mig-9, Pyridoxal reductase in Neurospora crassa

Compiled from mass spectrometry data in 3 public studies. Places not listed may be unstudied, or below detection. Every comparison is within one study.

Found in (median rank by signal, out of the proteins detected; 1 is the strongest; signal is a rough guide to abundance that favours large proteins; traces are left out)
  conidia [#570 of 3600 (1 study)]
  mycelium [#970 of 3600 (1 study)]
  cultured cells [#980 of 3200 (2 studies, 540 to 1400)]